# Gallus gallus PUM2 (PUM-HD domain-containing protein)

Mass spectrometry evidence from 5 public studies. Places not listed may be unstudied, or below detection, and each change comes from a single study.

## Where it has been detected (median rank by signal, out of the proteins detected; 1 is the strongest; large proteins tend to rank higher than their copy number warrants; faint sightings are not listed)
* brain [#2300 of 6300 (1 study)]
* bursa of Fabricius (Gallus gallus with Reticuloendotheliosis virus) [#2200 of 5600 (1 study)]
* midbrain [#3000 of 5800 (1 study)]
* DT40 cells [#3800 of 6100 (1 study)]

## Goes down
* chondrogenic micromass cultures from chicken embryonic limb bud chondroprogenitor cells | day 6 vs day 1 of chondrogenic culture | 2.4× (n=3)